== SHKBP1, SH3KBP1-binding protein 1 in Homo sapiens ==

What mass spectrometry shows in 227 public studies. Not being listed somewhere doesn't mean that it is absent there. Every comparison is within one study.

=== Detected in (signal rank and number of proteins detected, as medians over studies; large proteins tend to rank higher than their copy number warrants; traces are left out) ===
SU.86.86 cells; no. 850 of 7900 (1 study)
A375R cells; no. 1600 of 5600 (1 study)
CD8+ CAR-T cells; no. 1900 of 6400 (1 study)
head and neck squamous cell carcinoma tumor; no. 2400 of 9200 (1 study)
skeletal muscle fibers; no. 1400 of 3200 (1 study)
bronchoalveolar lavage fluid; no. 2100 of 4600 (1 study)
1321N1 cells; no. 3300 of 11000 (1 study)
SK-MEL-28 cells; no. 3400 of 11000 (1 study)
SCaBER cells; no. 2600 of 5400 (1 study)
UT-7 cells; no. 2800 of 5900 (1 study)
jejunal enteroids; no. 3100 of 6700 (1 study)
Flp-In 293 cells; no. 3300 of 7700 (1 study)
HL-60 cells; no. 2700 of 4800 (2 studies, 2500 to 2800)
lymphoma cell lines; no. 3700 of 9100 (1 study)
A375 cells; no. 3500 of 8000 (3 studies, 1500 to 4100)
NALM-6 cells; no. 3500 of 8100 (1 study)
EA.hy926 cells; no. 3500 of 7900 (2 studies, 3500 to 3600)
Flp-In T-REx 293 cells; no. 3700 of 8300 (1 study)
cultured cancer cells; no. 3800 of 8300 (1 study)
liver sinusoidal endothelial cells; no. 3400 of 6800 (1 study)
HEK293 Flp-In cells; no. 3800 of 8400 (1 study)
naive T cells; no. 3100 of 5400 (1 study)
memory T cells; no. 3100 of 5500 (1 study)
brain endothelial cells; no. 3900 of 8500 (1 study)
HEK293 cells; no. 3600 of 7200 (13 studies, middle half 3000 to 3900)
JHOC-5 cells; no. 3500 of 6900 (2 studies)
MV4-11 cells; no. 3400 of 6300 (4 studies, 2100 to 4100)
EOL-1 cells; no. 3300 of 5900 (1 study)
KM12 cells; no. 3500 of 6700 (1 study)
PL-21 cells; no. 3300 of 5700 (1 study)
pancreatic stellate cells; no. 2800 of 4200 (1 study)
HEK293T cells; no. 3700 of 7100 (9 studies, middle half 3300 to 5000)
blood neutrophils; no. 3000 of 4600 (2 studies, 2500 to 3400)
OCI-AML2 cells; no. 3200 of 5200 (2 studies, 3100 to 3300)
OCI-AML5 cells; no. 3400 of 5900 (1 study)
DU145 cells; no. 3500 of 6200 (2 studies, 3400 to 3600)
SW480 cells; no. 3800 of 7400 (6 studies, 2600 to 4600)
AGS cells; no. 3200 of 5300 (3 studies, 3000 to 3300)
U-937 cells; no. 3500 of 6100 (4 studies, 2500 to 4000)
SET-2 cells; no. 3400 of 5900 (1 study)
RS4;11 cells; no. 3500 of 5800 (1 study)
lung endothelial cells; no. 4200 of 8500 (1 study)
MM6 cells; no. 3500 of 5900 (1 study)
ES-2 cells; no. 3200 of 4800 (1 study)
aortic endothelial cells; no. 4300 of 8600 (1 study)
BT-549 cells; no. 3200 of 4800 (1 study)
kidney endothelial cells; no. 4300 of 8500 (1 study)
HT-29 cells; no. 4400 of 9100 (3 studies, 2100 to 4600)
MOLM-13 cells; no. 3500 of 5800 (3 studies, 2300 to 4000)
CD4+ T cells; no. 4100 of 7700 (2 studies, 3100 to 5000)
RKO cells; no. 3900 of 7100 (4 studies, 3100 to 4400)
HEL92.1.7 cells; no. 3600 of 5800 (1 study)
IGROV1 cells; no. 3400 of 5200 (1 study)
MEG-01 cells; no. 4000 of 7300 (2 studies, 3400 to 4600)
MD55A3 cells; no. 4100 of 7700 (1 study)
CaOV3 cells; no. 3300 of 5000 (1 study)
MDA-MB-468 cells; no. 4900 of 11000 (1 study)
SEM cells; no. 4300 of 8100 (1 study)
melanoma cells; no. 4100 of 7400 (1 study)
OCI-Ly1 cells; no. 4200 of 7900 (1 study)
hTERT RPE-1 cells; no. 4200 of 7800 (2 studies, 3700 to 4800)
ML-2 cells; no. 3600 of 5800 (1 study)
A549-ACE2 cells (Homo sapiens with Severe acute respiratory syndrome coronavirus 2); no. 3600 of 5700 (1 study)
HUVEC; no. 4500 of 8900 (2 studies, 4300 to 4800)
JJN-3 cells; no. 4400 of 8400 (1 study)
SKOV3-IP1 cells; no. 3800 of 6300 (1 study)
KURAMOCHI cells; no. 3400 of 5100 (1 study)
A549 cells; no. 4000 of 6900 (12 studies, middle half 3700 to 4200)
Ramos cells; no. 4000 of 6700 (2 studies, 3600 to 4400)
A549-ACE2 cells (Homo sapiens with Severe acute respiratory syndrome-related coronavirus); no. 3700 of 5700 (1 study)
Ewing sarcoma cells; no. 4200 of 7300 (1 study)
LS180 cells; no. 5100 of 11000 (1 study)
Mono-Mac-6 cells; no. 3800 of 6000 (1 study)
U1 cells (Homo sapiens with Human immunodeficiency virus 1); no. 3900 of 6400 (1 study)
T-REx-293 cells; no. 4100 of 7100 (2 studies, 3500 to 4800)
A549 cells (Homo sapiens with Simian adenovirus Y25 with Severe acute respiratory syndrome coronavirus 2); no. 3900 of 6400 (1 study)
Jurkat cells; no. 4300 of 7700 (3 studies, 4100 to 5100)
SKM-1 cells; no. 3800 of 6000 (1 study)
A549-ACE2 cells; no. 3700 of 5700 (1 study)
dermal fibroblasts; no. 4300 of 7500 (2 studies, 3300 to 5300)
KM12C cells; no. 4100 of 6800 (1 study)
K562 cells; no. 4500 of 7900 (6 studies, 2400 to 5300)
SW1463 cells; no. 4700 of 8600 (1 study)
OCI-AML3 cells; no. 3900 of 6000 (1 study)
liver endothelial cells; no. 4700 of 8400 (1 study)
NCI-H929 cells; no. 4700 of 8500 (1 study)
OE33 cells; no. 3800 of 5500 (1 study)
induced pluripotent stem cells; no. 4800 of 8800 (4 studies, 3600 to 6600)
iPSC-derived macrophages; no. 4300 of 7200 (2 studies, 3700 to 5000)
PSN1 cells; no. 4900 of 8900 (1 study)
THP-1 cells; no. 4000 of 6100 (4 studies, 2400 to 4200)
Hs 578T cells; no. 3900 of 5800 (1 study)
MCF10A cells; no. 4400 of 7400 (3 studies, 3800 to 6100)
MM1 cells; no. 4000 of 5900 (1 study)
KG-1a cells; no. 4000 of 6000 (1 study)
HCCLM3 cells; no. 4000 of 5800 (1 study)
A-498 cells; no. 4500 of 7400 (1 study)
RCC4 cells; no. 4200 of 6300 (1 study)
SIG-M5 cells; no. 4000 of 5800 (1 study)
U2OS cells; no. 4600 of 7700 (6 studies, 2900 to 5600)
SD-1 cells; no. 4000 of 5700 (1 study)
cardiac endothelial cells; no. 4800 of 8400 (1 study)
RC-K8 cells; no. 4600 of 7800 (1 study)
A431 cells; no. 4700 of 8000 (2 studies, 4300 to 5100)
renal proximal tubular epithelial cells; no. 4600 of 7500 (1 study)
blood outgrowth endothelial cells; no. 4800 of 8300 (1 study)
K029A cells; no. 4200 of 6300 (1 study)
HCT116 cells; no. 4600 of 7400 (5 studies, 2500 to 5800)
renal proximal tubular epithelial cells (Homo sapiens with BK polyomavirus); no. 4600 of 7500 (1 study)
KG-1 cells; no. 4100 of 6000 (1 study)
Calu-3 cells (Homo sapiens with Severe acute respiratory syndrome coronavirus 2); no. 4700 of 7500 (2 studies, 4200 to 5100)
KM12SM cells; no. 4400 of 6700 (1 study)
MFM223 and MDA-MB-231 cells; no. 4500 of 6900 (1 study)
KBM-7 cells; no. 4700 of 7500 (1 study)
OPM-2 cells; no. 4900 of 8100 (1 study)
SW1990 cells; no. 4600 of 7000 (1 study)
mesenchymal stem cells; no. 4700 of 7500 (1 study)
MDA-MB-231 cells; no. 5300 of 9300 (4 studies, 3600 to 5700)
iPSC-derived microglia; no. 4400 of 6500 (1 study)
Huh7 cells; no. 4800 of 7700 (4 studies, 4200 to 5700)
KYSE-270 cells; no. 5000 of 8300 (1 study)
glioma stem cells; no. 4700 of 7000 (1 study)
HMy2.C1R cells; no. 4900 of 7700 (1 study)
SH-SY5Y cells; no. 5400 of 9400 (3 studies, 4800 to 6000)
QBI-293 cells; no. 4700 of 7000 (1 study)
BJ-5ta cells; no. 4500 of 6400 (1 study)
PC-3 cells; no. 5300 of 9000 (1 study)
MCF7 cells; no. 5100 of 8300 (3 studies, 3600 to 5200)
HFF-1 cells; no. 4800 of 7200 (2 studies, 3600 to 6000)
LP-1 cells; no. 5100 of 8100 (1 study)
microglia; no. 4900 of 7200 (1 study)
SW620 cells; no. 5100 of 7900 (1 study)
1BR3-hTERT cells; no. 5000 of 7400 (1 study)
HMC3 cells; no. 5300 of 8200 (1 study)
neural stem cells; no. 5400 of 8400 (2 studies, 4400 to 6400)
colorectal tumor; no. 5300 of 8000 (2 studies, 3900 to 6800)
D283 Med cells; no. 5800 of 9600 (1 study)
U-87 MG cells; no. 5300 of 7900 (2 studies, 4800 to 5800)
urothelial cells (Homo sapiens with BK polyomavirus); no. 5200 of 7500 (1 study)
HT-1080 cells; no. 5700 of 8900 (1 study)
MIA PaCa-2 cells; no. 5600 of 8600 (1 study)
COR-L24 cells; no. 5600 of 8500 (1 study)
ovarian tumor; no. 5500 of 8100 (2 studies, 4900 to 6100)
SK-MEL-147 cells; no. 5400 of 8000 (1 study)
HFFF-TERT fibroblasts (Homo sapiens with Human betaherpesvirus 5); no. 5400 of 7800 (1 study)
endothelial colony forming cells; no. 5600 of 8300 (1 study)
Mast97 cells; no. 5700 of 8700 (1 study)
NCI-H2030 cells; no. 5400 of 7900 (1 study)
lung; no. 6100 of 9800 (2 studies, 5700 to 6400)
leukemic stem/progenitor cells; no. 5500 of 7800 (1 study)
HaCaT cells; no. 5900 of 9000 (2 studies, 5800 to 5900)
MAST109 cells; no. 5800 of 8700 (1 study)
KCNR cells; no. 5900 of 8700 (1 study)
lentoid bodies; no. 5900 of 8700 (1 study)
prostate cancer cells; no. 6300 of 9600 (1 study)
foreskin fibroblasts; no. 6000 of 9000 (1 study)
embryoid bodies; no. 6200 of 8900 (1 study)
embryonic stem cells; no. 6200 of 9000 (1 study)

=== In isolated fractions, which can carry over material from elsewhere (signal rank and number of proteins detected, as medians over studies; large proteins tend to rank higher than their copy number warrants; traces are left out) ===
A549 cells, early endosomes (Homo sapiens with Influenza A virus); no. 1200 of 7400 (1 study)

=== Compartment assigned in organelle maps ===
cytosol, including cytoskeleton (UniProt gives lysosome); HCC827 cells, NCI-H322 cells, U251 cells
nucleus; CFBE41o- cells

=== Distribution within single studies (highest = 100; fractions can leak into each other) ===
thyroid cancer cells 100, pleura cancer cell lines 87, urinary tract cancer cells 60, ovary cancer cell lines 51, down to prostate cancer cell lines 16
HCC1143 cells 100, BT-20 cells 88, MCF7 cells 80, HCC38 cells 74, down to MDA-MB-157 cells 50
UT-7 cells 100, U-937 cells 71, EOL-1 cells 70, OCI-AML2 cells 69, down to NB4 cells 26
SU.86.86 cells 100, COR-L24 cells 4, KYSE-270 cells 4, TT cells 2
MOLM-16 cells 100, NOMO-1 cells 37, K562 cells 19

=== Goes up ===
MG132 vs untreated, in wild type, in mitochondria isolated from human HEK293 cells: 1.6-fold (n=3)
MLN4924 (2 µM, 24 h) vs DMSO, in human HEK293T cells: 3-fold (n=3)
chronic heat stress 39 °C for 1 day vs 37 °C, wild type, in human HEK293T cells: 1.7-fold (n=3)
chronic heat stress 39 °C for 4 days vs 37 °C, wild type, in human HEK293T cells: 1.6-fold (n=3)
MLN4924 vs DMSO in complete medium, in human HEK293T cells: 4.4-fold (n=4)
MLN4924 vs DMSO in cysteine-free medium, in human HEK293T cells: 4-fold (n=4)
CD44 siRNA knockdown vs control, in human Hs578T breast cancer cells: 1.4-fold (n=3)
PSTK knockout vs wild type, both treated with BSO, in human HT-1080 cells: 1.7-fold (n=5)
day 21 of differentiation vs day 0 iPSCs, in human Ff-I01 iPSCs differentiated into hepatocyte-like cells in 2D culture: 2.3-fold (n=3)
chronic BRAF-inhibitor resistant vs parental, both DMSO-treated, in human K029A melanoma cells: 1.4-fold (n=3)
10 nM R1881 vs ethanol vehicle, in human LNCaP cells grown in charcoal-stripped serum medium: 1.6-fold (n=3)
TGF-β1 (10 days) vs untreated, in human MCF10A cells: 1.4-fold (n=2)
co-culture with neural progenitor cells vs spheroids alone, in human MCF-7 breast cancer cells FACS-sorted from 3D spheroids: 1.7-fold (n=4)
M1 polarization (LPS + IFN-gamma) vs M2 polarization (IL-4 + IL-13), in in vitro polarized macrophages derived from blood monocytes of healthy donors: 2.2-fold (n=3)
3 nM carfilzomib (16 h) vs DMSO, in human OPM2 multiple myeloma cells: 1.4-fold (n=3)
5 uM brequinar (24 h) vs DMSO, in human PaTu-8902 pancreatic cancer cells: 1.4-fold (n=3)

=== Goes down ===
22Rv1 prostate cancer cells vs benign RWPE-1 cells, both in MEM, in human 22Rv1 prostate cancer cells vs human RWPE-1 benign prostate epithelial cells: 2.5-fold (n=3)
CR-1-31-B (10 nM, 36 h) vs DMSO, in human A375 melanoma cells: 1.9-fold (n=4)
CR-1-31-B (10 nM, 36 h) vs DMSO, in BRAF-inhibitor-resistant human A375R melanoma cells selected with PLX4032: quantified only in A375R DMSO (n=4)
PR8 wild-type influenza A virus infection vs mock, in human A549 cells: 1.8-fold (n=6)
PR8 virus with NS1 F103/M106 infection vs mock, in human A549 cells: 2-fold (n=6)
SARS-CoV-2 infection (24 h) vs uninfected, in human A549-ACE2 cells: 1.6-fold (n=2)
tazemetostat vs DMSO, wild-type HIV-1 infection, in human CD4+ T cells infected in vitro with wild-type HIV-1: 1.7-fold (n=6)
covalent PIN1 inhibitor CL41 vs DMSO, in cultured human cells: 1.3-fold (n=2)
gefitinib-resistant HCC827/GR vs parental HCC827, in human HCC827 lung adenocarcinoma cells: 1.6-fold (n=3)
BI03058451 (1 µM, 24 h) vs DMSO, in human HEK293 cells: 2-fold (n=3)
cycloheximide (100 µg/ml, 24 h) vs DMSO, in human HEK293 cells: 2.1-fold (n=3)
CC-885 (1 µM, 24 h) vs DMSO, in human HEK293 cells: 2-fold (n=3)
hypoxia (1% O2, 1 week) vs normoxia (21% O2), in human HEK293 wild-type cells: 1.8-fold (n=3)
doxycycline-induced SPG7 E409Q vs uninduced (DMSO), in human HEK cells with inducible His-tagged SPG7: 1.6-fold (n=5)
miR-34a vs negative control siRNA, in human HEK293T cells: 1.8-fold (n=5)
abasic-modified miR-34a vs negative control siRNA, in human HEK293T cells: 1.7-fold (n=5)
vaccinia virus 12 h vs 18 h mock, in human HFFF-TERT fibroblasts: 1.7-fold (n=3)
vaccinia virus vs mock, both with AraC for 6 h, in human HFFF-TERT fibroblasts: 1.3-fold (n=3)
narciclasine (24 h) vs DMSO, in human HMC3 microglial cells: 2.4-fold (n=3)
Torin2 (24 h) vs DMSO, in human HMC3 microglial cells: 4.3-fold (n=3)
DMAG-17 (3 days) vs untreated, in proliferative early-passage human IMR90 lung fibroblasts: 2.3-fold (n=3)
serum starvation (0.01% FBS, 1 day) vs complete medium, in proliferative early-passage human IMR90 lung fibroblasts: 1.5-fold (n=3)
day 7 of neuronal induction vs undifferentiated iPSCs, in human iPSC-derived cells carrying doxycycline-inducible NGN2, cultured feeder-free: 2.4-fold (n=3)
day 14 of neuronal induction vs undifferentiated iPSCs, in human iPSC-derived cells carrying doxycycline-inducible NGN2, cultured feeder-free: 2.3-fold (n=3)
day 60 vs day 5 of maturation, wild type, in human iPSC-derived cardiomyocytes: 9.1-fold (n=3)
day 14 of neuronal differentiation vs undifferentiated iPSCs, in human KOLF2.1J iPSCs differentiated into neurons in culture: 2.1-fold (n=5)
apical-out suspension culture vs Matrigel culture, both in differentiation medium for 6 days, in human jejunal enteroids derived from adult stem cells: 4-fold (n=4)
imatinib-resistant ImR vs parental K562, both drug-free, in human K562 chronic myeloid leukemia cells and their imatinib-resistant derivative ImR: 1.5-fold (n=4)
differentiation day 3 (72 h) vs proliferating myoblasts (day -1), in immortalized human KM155C25 skeletal muscle satellite cells: 1.5-fold (n=3)
differentiation day 4 (96 h) vs proliferating myoblasts (day -1), in immortalized human KM155C25 skeletal muscle satellite cells: 1.4-fold (n=3)
LNCaP prostate cancer cells vs benign RWPE-1 cells, both in MEM, in human LNCaP prostate cancer cells vs human RWPE-1 benign prostate epithelial cells: 2.1-fold (n=3)
STARD7 shRNA knockdown vs control shRNA, in human MCF7 breast cancer cells: 2.4-fold (n=3)
tamoxifen-resistant (TAMR) vs parental, both serum-starved and unstimulated, in human MCF7 breast cancer cells: 2.4-fold (n=3)
100 nM crenolanib vs DMSO control, in human MOLM-14 acute myeloid leukemia cells: 1.4-fold (n=3)
crenolanib plus HPI-1 combination vs DMSO control, in human MOLM-14 acute myeloid leukemia cells: 1.4-fold (n=3)
100 nM crenolanib vs DMSO control, in extracellular vesicles secreted by human MOLM-14 acute myeloid leukemia cells: 1.7-fold (n=3)
10 nM crenolanib plus 50 nM HPI-1 vs DMSO control, in extracellular vesicles secreted by human MOLM-14 acute myeloid leukemia cells: 1.5-fold (n=3)
IFN-γ (48 h) vs no IFN-γ, both with negative control siRNA, in human NCI-H1944 lung adenocarcinoma cells: 1.5-fold (n=3)
IFN-γ (48 h) vs no IFN-γ, both with PTP4A1 siRNA, in human NCI-H1944 lung adenocarcinoma cells: 1.4-fold (n=3)
wheldone (1 µM, 24 h) vs DMSO, in human OV231 ovarian cancer cells: 1.5-fold (n=3)
KSFM vs MEM culture medium in RWPE-1 cells, in human RWPE-1 benign prostate epithelial cells: 1.7-fold (n=3)
differentiation for 10 days vs undifferentiated, wild type, in human SH-SY5Y neuroblastoma cells: 1.9-fold (n=3)
SW620 vs SW480 cells, in human SW620 colorectal adenocarcinoma cells vs human SW480 colorectal adenocarcinoma cells: 1.4-fold (n=3)
DON vs untreated, in human U1 promonocytic cells latently infected with HIV-1: 1.4-fold (n=3)
DON plus prostratin vs untreated, in human U1 promonocytic cells latently infected with HIV-1: 1.4-fold (n=3)
DON vs untreated, in human U937 promonocytic cells: 1.8-fold (n=3)
DON plus prostratin vs untreated, in human U937 promonocytic cells: 1.8-fold (n=3)
aging vs control, in human WI-38 fibroblast cells: 2.5-fold

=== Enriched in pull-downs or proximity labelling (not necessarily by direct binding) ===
GFP-NRBP1 pull-down vs wild-type cells (no GFP), untreated, in anti-GFP pull-downs from human HEK293 cells: 4.4-fold (n=5, technical repeats)
GFP-NRBP1 pull-down vs wild-type cells (no GFP), both treated with 0.5 M sorbitol for 30 min, in anti-GFP pull-downs from human HEK293 cells: 3.9-fold (n=5, technical repeats)
EGFP-MAST1 truncation mast27 pull-down vs EGFP alone, in GFP-Trap pull-downs from human HEK293 cells overexpressing EGFP-tagged constructs: 600-fold (n=3)
EGFP-MAST1 truncation mast116 pull-down vs EGFP alone, in GFP-Trap pull-downs from human HEK293 cells overexpressing EGFP-tagged constructs: 620-fold (n=3)
EGFP-MAST1 truncation mast168 pull-down vs EGFP alone, in GFP-Trap pull-downs from human HEK293 cells overexpressing EGFP-tagged constructs: 570-fold (n=3)
FLAG-SCRIB pull-down vs control pull-down, in anti-FLAG pull-downs from human HEK293T cells: 90-fold (n=9)
ubiquitin pull-down vs empty beads, in Strep-Tactin pull-downs from human HEK293T cell lysate: 31-fold (n=3)
TurboID::SQSTM1 pull-down vs TurboID alone, in streptavidin pull-downs of biotinylated proteins from human HEK-293T cells transduced with lentiviral constructs: 3.9-fold (n=4)
FLAG-USP19 pull-down vs FLAG-MXRA8 pull-down, in anti-FLAG pull-downs from human HEK293T cells: 2.5-fold (n=4)
BBS4-GFP pull-down vs GFP alone, in anti-GFP pull-downs from human HEK293T cells transfected with GFP constructs: 3-fold (n=4)
PRICKLE2 miniTurboID vs miniTurboID alone, in streptavidin pull-downs of biotinylated proteins from human HEK293 T-REx cells expressing miniTurboID-V5: 4.1-fold (n=5)
AS25 monobody pull-down vs HA4 Y87A control monobody pull-down, in streptavidin pull-downs with biotinylated monobodies from human K562 cell lysate: 3.8-fold (n=3)
anti-PCGF6 pull-down vs rabbit IgG, DMSO-treated cells, in RIME pull-downs from human OCI-Ly7 lymphoma cells: quantified only in PCGF6 DMSO (n=4)
wild-type PDCD4 promoter probe vs X-box deletion mutant probe, in DNA affinity pull-downs from nuclear extracts of human U2OS cells treated with Nutlin-3a, using the PDCD4 promoter probe: quantified only in Wild-type probe (n=4)
MX2-TurboID fusion vs TurboID released from MX2 (T2A control), no interferon, in streptavidin pull-downs of biotinylated proteins from human U87-MG cells expressing doxycycline-induced MX2 constructs with TurboID: 4.8-fold (n=4)
MX2-TurboID fusion vs TurboID released from MX2 (T2A control), both infected with HSV-1, in streptavidin pull-downs of biotinylated proteins from human U87-MG cells expressing doxycycline-induced MX2 constructs with TurboID: 4.9-fold (n=4)

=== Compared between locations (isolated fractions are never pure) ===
late vs early endosomes, infected without amphotericin B, in Homo sapiens A549 cells: 3.9-fold lower (n=3)
nucleus vs cytosol, resting cells, in Homo sapiens CD4+ T cells: 2.3-fold higher (n=3)
nuclear fraction vs cytoplasmic fraction, in Homo sapiens HEK293F cells: 3.6-fold higher (n=4)
small extracellular vesicles vs cell lysate, in human SW620 colorectal cancer cells: quantified only in SW620 sEV (n=3)
large extracellular vesicles vs cell lysate, in human SW620 colorectal cancer cells: quantified only in SW620 lEV (n=3)

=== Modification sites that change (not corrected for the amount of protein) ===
S144 phosphorylation (Q8TBC3): 10% serum (10 min) vs untreated, in human cardiac myocytes (HCM) in culture: 2.3-fold higher (n=4)
S144 phosphorylation (Q8TBC3): 10% serum (10 min) vs untreated, in human DLD-1 cells: 1.8-fold higher (n=4)
S144 phosphorylation (Q8TBC3): 10% serum (10 min) vs untreated, in human HaCaT cells: 2.7-fold higher (n=4)
S144 phosphorylation (Q8TBC3): 10% serum (10 min) vs untreated, in human ML-1 cells: 1.9-fold higher (n=4)
S647 phosphorylation (Q8TBC3): hypoxia and glucose deprivation vs normoxia and glucose-replete, in human 5637 bladder cancer cells: quantified only in 5637 normoxia (n=3)
S649 phosphorylation (Q8TBC3): hypoxia and glucose deprivation vs normoxia and glucose-replete, in human 5637 bladder cancer cells: quantified only in 5637 normoxia (n=3)
S649 phosphorylation (Q8TBC3): USP7 inhibitor (2 h) vs untreated, in human retinal pigment epithelial cells: 1.6-fold lower (n=3)
S649 phosphorylation (Q8TBC3): USP7 inhibitor (4 h) vs untreated, in human retinal pigment epithelial cells: 1.4-fold lower (n=2)
S649 phosphorylation (Q8TBC3): okadaic acid vs untreated, in human retinal pigment epithelial cells: 1.6-fold lower (n=3)
S662 phosphorylation (Q8TBC3): 30 min anti-IgM stimulation vs unstimulated, both with DMSO solvent, in human BL-2 Burkitt lymphoma cells: 1.6-fold higher (n=2)
T693 phosphorylation (Q8TBC3): 10% serum (10 min) vs untreated, in human cardiac myocytes (HCM) in culture: 4.1-fold lower (n=4)
T693 phosphorylation (Q8TBC3): glucagon vs vehicle, in human hepatocellular carcinoma cells, phosphopeptide-enriched: 3.6-fold lower (n=4)
T696 phosphorylation (Q8TBC3): 10% serum (10 min) vs untreated, in human MIA PaCa-2 cells: 7.3-fold lower (n=4)
T696 phosphorylation (Q8TBC3): DYRK1A(WT)-SFB overexpression vs parental, in human RPE-1 retinal pigment epithelial cells: 2.4-fold lower (n=4)
T696 phosphorylation (Q8TBC3): kinase-dead DYRK1A(K188R)-SFB vs wild-type DYRK1A-SFB overexpression, in human RPE-1 retinal pigment epithelial cells: 2.3-fold higher (n=4)
T696 phosphorylation (Q8TBC3): SCF (30 min) vs untreated, in human skin-derived mast cells cultured from skin: 1.9-fold higher (n=3)
T696 phosphorylation (Q8TBC3): SCF (30 min) vs untreated, in human skin-derived mast cells cultured from foreskin tissue: 1.9-fold higher (n=3)